Tb927.3.1060 – cAMP Response Protein 4, Trypanosoma brucei [Tb927.3.1060:mRNA-p1]

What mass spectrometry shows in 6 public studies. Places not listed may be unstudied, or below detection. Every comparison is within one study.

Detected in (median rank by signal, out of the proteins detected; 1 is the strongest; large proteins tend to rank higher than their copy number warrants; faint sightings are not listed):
- bloodstream form [rank 700 of 3900 (1 study)]
- cultured cells [rank 1200 of 3700 (4 studies, 690 to 1800)]

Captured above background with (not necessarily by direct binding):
- CARP3-BirA* proximity labelling vs control, in streptavidin pull-downs from Trypanosoma brucei bloodstream forms: 2.4x (n=3)
- TbVPS23 pull-down vs untagged control pull-down, in anti-GFP pull-downs from cryomilled Trypanosoma brucei cells: 6x (n=2)